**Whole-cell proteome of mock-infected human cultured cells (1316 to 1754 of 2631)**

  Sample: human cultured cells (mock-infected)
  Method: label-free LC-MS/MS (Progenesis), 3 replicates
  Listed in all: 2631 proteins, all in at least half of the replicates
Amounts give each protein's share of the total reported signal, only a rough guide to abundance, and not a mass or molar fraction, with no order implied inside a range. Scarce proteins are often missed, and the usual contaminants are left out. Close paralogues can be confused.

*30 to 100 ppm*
Protein AATF (AATF); ATP-binding cassette sub-family F member 1 (ABCF1); Lysophosphatidylserine lipase ABHD12 (ABHD12); Medium-chain specific acyl-CoA dehydrogenase, mitochondrial (ACADM); Cytoplasmic aconitate hydratase (ACO1); Low molecular weight phosphotyrosine protein phosphatase (ACP1); Disintegrin and metalloproteinase domain-containing protein 9 (ADAM9); Activity-dependent neuroprotector homeobox protein (ADNP); Proteasomal ubiquitin receptor ADRM1 (ADRM1); Adenylosuccinate synthetase isozyme 2 (ADSS2); S-adenosylhomocysteine hydrolase-like protein 1 (AHCYL1); Aflatoxin B1 aldehyde reductase member 2 (AKR7A2); 4-trimethylaminobutyraldehyde dehydrogenase (ALDH9A1); RNA demethylase ALKBH5 (ALKBH5); Anillin (ANLN); Annexin A3 (ANXA3); AP-1 complex subunit gamma-1 (AP1G1); AP-2 complex subunit sigma (AP2S1); Apolipoprotein E (APOE); RNA helicase aquarius (AQR); Actin-related protein 2/3 complex subunit 3 (ARPC3); ATPase family AAA domain-containing protein 3A (ATAD3A); Atlastin-2 (ATL2); Sodium/potassium-transporting ATPase subunit beta-3 (ATP1B3); Beta-1,4-galactosyltransferase 1 (B4GALT1/B4GALT5); BAG family molecular chaperone regulator 2 (BAG2); Large proline-rich protein BAG6 (BAG6).
Branched-chain-amino-acid aminotransferase, mitochondrial (BCAT2); Bcl-2-like protein 13 (BCL2L13); Biliverdin reductase A (BLVRA); BolA-like protein 2 (BOLA2); Protein BUD31 homolog (BUD31); Calcium-regulated heat-stable protein 1 (CARHSP1); Caveolae-associated protein 2 (CAVIN2); Mitochondrial potassium channel (CCDC51); Complement decay-accelerating factor (CD55); CD63 antigen (CD63); Cadherin-2 (CDH2); CDKN2AIP N-terminal-like protein (CDKN2AIPNL); Centromere protein V (CENPV); Calcium homeostasis endoplasmic reticulum protein (CHERP); Calcineurin B homologous protein 1 (CHP1); CDGSH iron-sulfur domain-containing protein 1 (CISD1); Cytoskeleton-associated protein 5 (CKAP5); Clathrin interactor 1 (CLINT1); ATP-dependent Clp protease proteolytic subunit, mitochondrial (CLPP); Clathrin light chain A (CLTA); Cytochrome c oxidase assembly factor 4 homolog, mitochondrial (COA4); Procollagen galactosyltransferase 1 (COLGALT1); Coatomer subunit epsilon (COPE); Coatomer subunit gamma-1 (COPG1); COP9 signalosome complex subunit 2 (COPS2); COP9 signalosome complex subunit 5 (COPS5); COP9 signalosome complex subunit 6 (COPS6).
Cytochrome c oxidase assembly protein COX20, mitochondrial (COX20); Cytochrome c oxidase subunit 6C (COX6C); Cytochrome c oxidase subunit 7A2-like, mitochondrial (COX7A2L); Cleavage and polyadenylation specificity factor subunit 1 (CPSF1); Carnitine O-palmitoyltransferase 1, liver isoform (CPT1A); Carnitine O-palmitoyltransferase 2, mitochondrial (CPT2); Adapter molecule crk (CRK); Crooked neck-like protein 1 (CRNKL1); RNA polymerase-associated protein CTR9 homolog (CTR9); Lysosomal protective protein (CTSA); Dipeptidyl peptidase 1 (CTSC); Cullin-1 (CUL1); Cysteine-rich and transmembrane domain-containing protein 1 (CYSTM1); Dynactin subunit 1 (DCTN1); Dynactin subunit 2 (DCTN2); ATP-dependent RNA helicase DDX19A (DDX19A); ATP-dependent RNA helicase DDX24 (DDX24); Probable ATP-dependent RNA helicase DDX47 (DDX47); ATP-dependent RNA helicase DDX54 (DDX54); Probable ATP-dependent RNA helicase DDX56 (DDX56); Dehydrogenase/reductase SDR family member 7 (DHRS7); Death-inducer obliterator 1 (DIDO1); DnaJ homolog subfamily C member 5 (DNAJC5); DnaJ homolog subfamily C member 7 (DNAJC7); Dynamin-1 (DNM1); Deoxynucleotidyltransferase terminal-interacting protein 2 (DNTTIP2); Dynein light chain 1, cytoplasmic (DYNLL1).
Enhancer of mRNA-decapping protein 4 (EDC4); EF-hand domain-containing protein D2 (EFHD2); Eukaryotic translation initiation factor 1A, X-chromosomal (EIF1AX); Eukaryotic translation initiation factor 2A (EIF2A); Eukaryotic translation initiation factor 4 gamma 2 (EIF4G2); Band 4.1-like protein 1 (EPB41L1); Ephrin type-B receptor 2 (EPHB2); Endoplasmic reticulum metallopeptidase 1 (ERMP1); ESF1 homolog (ESF1); Exosome complex component RRP40 (EXOSC3); Acyl-CoA 6-desaturase (FADS2); Protein FAM50A (FAM50A); Protein FAM98A (FAM98A); Phenylalanine--tRNA ligase alpha subunit (FARSA); FAST kinase domain-containing protein 5, mitochondrial (FASTKD5); Peptidyl-prolyl cis-trans isomerase FKBP8 (FKBP8); Lysosomal acid glucosylceramidase (GBA1); Golgi-specific brefeldin A-resistance guanine nucleotide exchange factor 1 (GBF1); Glutamate--cysteine ligase regulatory subunit (GCLM); Gem-associated protein 5 (GEMIN5); Putative glutathione hydrolase 3 proenzyme (GGT3P); PDZ domain-containing protein GIPC1 (GIPC1/GIPC2); Lactoylglutathione lyase (GLO1); Glyoxalase domain-containing protein 4 (GLOD4); Glutaredoxin-related protein 5, mitochondrial (GLRX5); Guanine nucleotide-binding protein G(i) subunit alpha-2 (GNAI2); Dihydroxyacetone phosphate acyltransferase (GNPAT).
Golgin subfamily A member 4 (GOLGA4); Golgin subfamily A member 5 (GOLGA5); Vesicle transport protein GOT1B (GOLT1B); Golgi reassembly-stacking protein 2 (GORASP2); Golgi SNAP receptor complex member 2 (GOSR2); General transcription factor IIF subunit 1 (GTF2F1); General transcription factor IIF subunit 2 (GTF2F2); General transcription factor 3C polypeptide 4 (GTF3C4); GTP-binding protein 4 (GTPBP4); Histone H1.10 (H1-10); Histidine--tRNA ligase, cytoplasmic (HARS1); Haloacid dehalogenase-like hydrolase domain-containing 5 (HDHD5); Hexokinase HKDC1 (HKDC1); Hypoxanthine-guanine phosphoribosyltransferase (HPRT1); Estradiol 17-beta-dehydrogenase 11 (HSD17B11); Heat shock 70 kDa protein 4L (HSPA4L); Serine protease HTRA2, mitochondrial (HTRA2); Insulin-degrading enzyme (IDE); Protein Red (IK); 2-hydroxyacyl-CoA lyase 2 (ILVBL); Isochorismatase domain-containing protein 2 (ISOC2); Lysine-rich nucleolar protein 1 (KNOP1); Importin subunit alpha-4 (KPNA3); Importin subunit alpha-7 (KPNA6); Ragulator complex protein LAMTOR1 (LAMTOR1); Ragulator complex protein LAMTOR3 (LAMTOR3); La-related protein 1 (LARP1).
Ribosomal biogenesis protein LAS1L (LAS1L); Delta(14)-sterol reductase LBR (LBR); Galectin-3-binding protein (LGALS3BP); DNA ligase 1 (LIG1); LIM domain only protein 7 (LMO7); Lysophosphatidylcholine acyltransferase 1 (LPCAT1); Alpha-2-macroglobulin receptor-associated protein (LRPAP1); Protein LSM12 (LSM12); Cell growth-regulating nucleolar protein (LYAR); Protein MAK16 homolog (MAK16); Muscleblind-like protein 1 (MBNL1); Methionine aminopeptidase 1 (METAP1); Mitochondrial fission factor (MFF); Protein MIX23 (MIX23); 3-mercaptopyruvate sulfurtransferase (MPST); Large ribosomal subunit protein uL11m (MRPL11); Large ribosomal subunit protein bL19m (MRPL19); Large ribosomal subunit protein uL22m (MRPL22); Large ribosomal subunit protein bL28m (MRPL28); Large ribosomal subunit protein mL39 (MRPL39); Large ribosomal subunit protein mL41 (MRPL41); Large ribosomal subunit protein mL45 (MRPL45); Large ribosomal subunit protein mL46 (MRPL46); Small ribosomal subunit protein mS23 (MRPS23); Small ribosomal subunit protein mS31 (MRPS31); Small ribosomal subunit protein mS34 (MRPS34); Small ribosomal subunit protein mS35 (MRPS35).
Small ribosomal subunit protein uS9m (MRPS9); Metastasis-associated protein MTA2 (MTA2); Bifunctional methylenetetrahydrofolate dehydrogenase/cyclohydrolase, mitochondrial (MTHFD2); Metaxin-1 (MTX1); MYG1 exonuclease (MYG1); NEDD8-activating enzyme E1 regulatory subunit (NAE1); Nucleosome assembly protein 1-like 4 (NAP1L4); Nuclear cap-binding protein subunit 2 (NCBP2); NADH dehydrogenase [ubiquinone] 1 alpha subcomplex subunit 12 (NDUFA12); NADH dehydrogenase [ubiquinone] 1 alpha subcomplex subunit 2 (NDUFA2); NADH dehydrogenase [ubiquinone] 1 alpha subcomplex subunit 6 (NDUFA6); NADH dehydrogenase [ubiquinone] 1 alpha subcomplex assembly factor 2 (NDUFAF2); NADH dehydrogenase [ubiquinone] 1 beta subcomplex subunit 1 (NDUFB1); NADH dehydrogenase [ubiquinone] 1 beta subcomplex subunit 11, mitochondrial (NDUFB11); NADH dehydrogenase [ubiquinone] 1 beta subcomplex subunit 4 (NDUFB4); NADH dehydrogenase [ubiquinone] 1 subunit C2 (NDUFC2); NADH dehydrogenase [ubiquinone] iron-sulfur protein 5 (NDUFS5); NADH dehydrogenase [ubiquinone] iron-sulfur protein 6, mitochondrial (NDUFS6); Ubiquitin-like protein NEDD8 (NEDD8); Na(+)/H(+) exchange regulatory cofactor NHE-RF2 (NHERF2); Nucleoside diphosphate kinase, mitochondrial (NME4); Normal mucosa of esophagus-specific gene 1 protein (NMES1); Nucleolar protein 6 (NOL6); 28S rRNA (cytosine(4447)-C(5))-methyltransferase (NOP2); Nucleolar protein 9 (NOP9); Nitric oxide synthase-interacting protein (NOSIP); 5'-nucleotidase (NT5E).
Nucleobindin-2 (NUCB2); NudC domain-containing protein 1 (NUDCD1); ADP-sugar pyrophosphatase (NUDT5); Nucleoporin p54 (NUP54); Nucleoporin p58/p45 (NUP58); Nuclear pore complex protein Nup88 (NUP88); OCIA domain-containing protein 2 (OCIAD2); Opioid growth factor receptor (OGFR); Mitochondrial inner membrane protein OXA1L (OXA1L); RNA polymerase II-associated factor 1 homolog (PAF1); Platelet-activating factor acetylhydrolase IB subunit alpha2 (PAFAH1B2); Palladin (PALLD); Pyruvate carboxylase, mitochondrial (PC); Poly(rC)-binding protein 3 (PCBP3); PEST proteolytic signal-containing nuclear protein (PCNP); 28 kDa heat- and acid-stable phosphoprotein (PDAP1); Protein RRP5 homolog (PDCD11); PDZ and LIM domain protein 5 (PDLIM5); Pyridoxal kinase (PDXK); Prefoldin subunit 5 (PFDN5); Profilin-2 (PFN2); Phosphoglucomutase-1 (PGM1); PHD finger protein 6 (PHF6); Phytanoyl-CoA dioxygenase, peroxisomal (PHYH); Phospholipase A-2-activating protein (PLAA); Perilipin-2 (PLIN2); Procollagen-lysine,2-oxoglutarate 5-dioxygenase 1 (PLOD1).
Multifunctional procollagen lysine hydroxylase and glycosyltransferase LH3 (PLOD3); Mitochondrial-processing peptidase subunit beta (PMPCB); Peptidyl-prolyl cis-trans isomerase E (PPIE); Peptidyl-prolyl cis-trans isomerase G (PPIG); Peptidyl-prolyl cis-trans isomerase H (PPIH); Serine/threonine-protein phosphatase PP1-alpha catalytic subunit (PPP1CA); Serine/threonine-protein phosphatase 1 regulatory subunit 10 (PPP1R10); Nuclear inhibitor of protein phosphatase 1 (PPP1R8); Serine/threonine-protein phosphatase 4 regulatory subunit 2 (PPP4R2); Polyglutamine-binding protein 1 (PQBP1); Guanine nucleotide-exchange factor SEC12 (PREB); cAMP-dependent protein kinase type II-alpha regulatory subunit (PRKAR2A); Protein kinase C alpha type (PRKCA); Endothelial protein C receptor (PROCR); U4/U6 small nuclear ribonucleoprotein Prp31 (PRPF31); Protein PRRC1 (PRRC1); Proteasome subunit beta type-7 (PSMB7); Small ribosomal subunit protein mS39 (PTCD3); Poliovirus receptor (PVR); Periodic tryptophan protein 2 homolog (PWP2); Pyrroline-5-carboxylate reductase 2 (PYCR2); KH domain-containing RNA-binding protein QKI (QKI); Ras-related protein Rab-34 (RAB34); mRNA export factor RAE1 (RAE1); Ankycorbin (RAI14); RNA-binding protein 10 (RBM10); Radixin (RDX).
Protein RER1 (RER1); Reticulophagy regulator 3 (RETREG3); Rho-related GTP-binding protein RhoC (RHOC); E3 ubiquitin-protein ligase RNF213 (RNF213); Aminopeptidase B (RNPEP); RNA-binding protein RO60 (RO60); Large ribosomal subunit protein uL24 (RPL26); Large ribosomal subunit protein eL28 (RPL28); Regulation of nuclear pre-mRNA domain-containing protein 2 (RPRD2); Small ribosomal subunit protein eS27 (RPS27); Ribosomal protein eS27-like (RPS27L); Ras-related protein R-Ras (RRAS); Ribosomal RNA processing protein 1 homolog B (RRP1B); U3 small nucleolar RNA-interacting protein 2 (RRP9); Ribosome biogenesis regulatory protein homolog (RRS1); Protein S100-A13 (S100A13); Saccharopine dehydrogenase-like oxidoreductase (SCCPDH); Protein SCO1 homolog, mitochondrial (SCO1); Protein scribble homolog (SCRIB); SEC23-interacting protein (SEC23IP); Protein transport protein Sec61 subunit alpha isoform 1 (SEC61A1); Protein sel-1 homolog 1 (SEL1L); Selenoprotein F (SELENOF); Septin-11 (SEPTIN11); Sideroflexin-3 (SFXN3); Small glutamine-rich tetratricopeptide repeat-containing protein alpha (SGTA); Monocarboxylate transporter 1 (SLC16A1).
Mitochondrial glutamate carrier 1 (SLC25A22); Structural maintenance of chromosomes protein 3 (SMC3); Structural maintenance of chromosomes protein 4 (SMC4); Survival of motor neuron-related-splicing factor 30 (SMNDC1); Spermine synthase (SMS); Synaptosomal-associated protein 23 (SNAP23); U2 small nuclear ribonucleoprotein B'' (SNRPB2); Sterol O-acyltransferase 1 (SOAT1); C-Jun-amino-terminal kinase-interacting protein 4 (SPAG9); Kunitz-type protease inhibitor 2 (SPINT2); SPRY domain-containing protein 4 (SPRYD4); Proto-oncogene tyrosine-protein kinase Src (SRC); Spermidine synthase (SRM); Serine/arginine-rich splicing factor 5 (SRSF5); Cohesin subunit SA-2 (STAG2); Signal transducer and activator of transcription 3 (STAT3); Stathmin (STMN1); Dolichyl-diphosphooligosaccharide--protein glycosyltransferase subunit STT3A (STT3A); Symplekin (SYMPK); Synaptojanin-2-binding protein (SYNJ2BP); Antigen peptide transporter 1 (TAP1); Transcription elongation factor A protein 1 (TCEA1); Telomeric repeat-binding factor 2-interacting protein 1 (TERF2IP); Dimethyladenosine transferase 2, mitochondrial (TFB2M); THO complex subunit 6 (THOC6); Mitochondrial import inner membrane translocase subunit TIM44 (TIMM44); Transmembrane 9 superfamily member 4 (TM9SF4).
Transmembrane emp24 domain-containing protein 5 (TMED5); Transmembrane emp24 domain-containing protein 9 (TMED9); Transmembrane protein 70, mitochondrial (TMEM70); Thioredoxin-related transmembrane protein 2 (TMX2); Transportin-3 (TNPO3); Mitochondrial import receptor subunit TOM5 homolog (TOMM5); DNA topoisomerase 2-alpha (TOP2A); DNA topoisomerase 2-beta (TOP2B); Torsin-1B (TOR1B); TOX high mobility group box family member 4 (TOX4); Quinone oxidoreductase PIG3 (TP53I3); Trophoblast glycoprotein (TPBG); Tripeptidyl-peptidase 1 (TPP1); Translocating chain-associated membrane protein 1 (TRAM1); E3 ubiquitin/ISG15 ligase TRIM25 (TRIM25); Multifunctional methyltransferase subunit TRM112-like protein (TRMT112); tRNA (adenine(58)-N(1))-methyltransferase non-catalytic subunit TRM6 (TRMT6); CCA tRNA nucleotidyltransferase 1, mitochondrial (TRNT1); Translin (TSN); Tetraspanin-4 (TSPAN4); Tetraspanin-6 (TSPAN6); U5 small nuclear ribonucleoprotein TSSC4 (TSSC4); Speckle targeted PIP5K1A-regulated poly(A) polymerase (TUT1); Thioredoxin, mitochondrial (TXN2); Ubiquitin-associated protein 2-like (UBAP2L); Ubiquitin-conjugating enzyme E2 variant 1 (UBE2V1); Ubiquilin-1 (UBQLN1).
UTP--glucose-1-phosphate uridylyltransferase (UGP2); Cytochrome b-c1 complex subunit 8 (UQCRQ); Ubiquitin carboxyl-terminal hydrolase 10 (USP10); U3 small nucleolar RNA-associated protein 18 homolog (UTP18); Vesicle-associated membrane protein-associated protein B/C (VAPB); Vasodilator-stimulated phosphoprotein (VASP); Vacuolar protein sorting-associated protein 26A (VPS26A); Vesicle transport through interaction with t-SNAREs homolog 1B (VTI1B); Tryptophan--tRNA ligase, cytoplasmic (WARS1); WD repeat-containing protein 36 (WDR36); WD repeat-containing protein 74 (WDR74); WD repeat-containing protein 75 (WDR75); WD repeat-containing protein 82 (WDR82); Pre-mRNA-splicing regulator WTAP (WTAP); Pre-mRNA-splicing factor SYF1 (XAB2); Protein YIPF5 (YIPF5); YTH domain-containing protein 1 (YTHDC1); Zinc finger CCCH domain-containing protein 18 (ZC3H18); Zinc finger protein-like 1 (ZFPL1).

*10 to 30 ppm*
ATP-binding cassette sub-family E member 1 (ABCE1); Complex I assembly factor ACAD9, mitochondrial (ACAD9); Short/branched chain specific acyl-CoA dehydrogenase, mitochondrial (ACADSB); Acyl-coenzyme A thioesterase 2, mitochondrial (ACOT2); Long-chain-fatty-acid--CoA ligase 4 (ACSL4); A-kinase anchor protein 17A (AKAP17A); ADP-ribosylation factor GTPase-activating protein 1 (ARFGAP1); AT-rich interactive domain-containing protein 1A (ARID1A); Protein ARK2N (ARK2N); V-type proton ATPase subunit E 1 (ATP6V1E1); V-type proton ATPase subunit G 1 (ATP6V1G1); Bystin (BYSL); Multifunctional protein CAD (CAD); Coiled-coil domain-containing protein 124 (CCDC124); Cell division cycle 5-like protein (CDC5L); CDK5 regulatory subunit-associated protein 3 (CDK5RAP3); Cytosolic non-specific dipeptidase (CNDP2); Bifunctional coenzyme A synthase (COASY); Carbamoyl-phosphate synthase [ammonia], mitochondrial (CPS1); Cleavage and polyadenylation specificity factor subunit 2 (CPSF2); Cysteine-rich protein 2 (CRIP2); CTP synthase 1 (CTPS1); CYFIP-related Rac1 interactor B (CYRIB); DDB1- and CUL4-associated factor 13 (DCAF13); m7GpppX diphosphatase (DCPS); Protein dpy-30 homolog (DPY30); Cytoplasmic dynein 1 intermediate chain 2 (DYNC1I2); Cytoplasmic dynein 1 light intermediate chain 1 (DYNC1LI1); Eukaryotic translation initiation factor 3 subunit G (EIF3G).
Eukaryotic translation initiation factor 3 subunit J (EIF3J); Eukaryotic translation initiation factor 4B (EIF4B); Very long chain fatty acid elongase 5 (ELOVL5); ER membrane protein complex subunit 10 (EMC10); ER membrane protein complex subunit 4 (EMC4); Peptidyl-prolyl cis-trans isomerase FKBP9 (FKBP9); Glutamine--fructose-6-phosphate aminotransferase [isomerizing] 1 (GFPT1); Aspartate aminotransferase, cytoplasmic (GOT1); Gelsolin (GSN); Histone deacetylase 1 (HDAC1); Huntingtin-interacting protein 1 (HIP1); Heterogeneous nuclear ribonucleoprotein L-like (HNRNPLL); Heterochromatin protein 1-binding protein 3 (HP1BP3); Probable E3 ubiquitin-protein ligase IRF2BPL (IRF2BPL); Inositol 1,4,5-trisphosphate receptor-interacting protein (ITPRIP); Legumain (LGMN); Leucine-rich repeat flightless-interacting protein 1 (LRRFIP1); Malignant T-cell-amplified sequence 1 (MCTS1); RNA N(6)-adenosine-methyltransferase METTL16 (METTL16); MICOS complex subunit MIC10 (MICOS10); Calcium uptake protein 1, mitochondrial (MICU1); rRNA methyltransferase 3, mitochondrial (MRM3); Large ribosomal subunit protein uL14m (MRPL14); Large ribosomal subunit protein bL21m (MRPL21); Large ribosomal subunit protein bL32m (MRPL32); Large ribosomal subunit protein mL38 (MRPL38); Large ribosomal subunit protein mL48 (MRPL48); Large ribosomal subunit protein mL50 (MRPL50); Small ribosomal subunit protein bS16m (MRPS16).
Myosin-10 (MYH10); NADH dehydrogenase [ubiquinone] flavoprotein 3, mitochondrial (NDUFV3); Cysteine desulfurase (NFS1); MKI67 FHA domain-interacting nucleolar phosphoprotein (NIFK); Nicotinamide N-methyltransferase (NNMT); Ribosome biogenesis protein NSA2 homolog (NSA2); Oxysterol-binding protein-related protein 8 (OSBPL8); Programmed cell death protein 5 (PDCD5); Sister chromatid cohesion protein PDS5 homolog A (PDS5A); Pinin (PNN); Podocalyxin (PODXL); DNA-directed RNA polymerases I and III subunit RPAC1 (POLR1C); Protein phosphatase methylesterase 1 (PPME1); Serine/threonine-protein phosphatase 4 regulatory subunit 3A (PPP4R3A); Pumilio homolog 3 (PUM3); Rab11 family-interacting protein 1 (RAB11FIP1); Ras-related protein Ral-A (RALA); Ras-related protein Ral-B (RALB); Splicing factor 45 (RBM17); RNA-binding protein 27 (RBM27); E3 ubiquitin-protein ligase BRE1B (RNF40); Ribonucleoside-diphosphate reductase large subunit (RRM1); Ribosomal RNA processing protein 1 homolog A (RRP1); Serine--tRNA ligase, cytoplasmic (SARS1); Protein transport protein Sec24C (SEC24C); Paired amphipathic helix protein Sin3a (SIN3A); SNW domain-containing protein 1 (SNW1); Signal recognition particle 19 kDa protein (SRP19); Signal recognition particle subunit SRP54 (SRP54).
Syntaxin-7 (STX7); Testis-expressed protein 10 (TEX10); Mitochondrial import inner membrane translocase subunit Tim8 B (TIMM8B); Transmembrane and ubiquitin-like domain-containing protein 2 (TMUB2); Tumor necrosis factor alpha-induced protein 2 (TNFAIP2); Torsin-1A (TOR1A); Utrophin (UTRN); Y-box-binding protein 3 (YBX3); ATP-dependent zinc metalloprotease YME1L1 (YME1L1).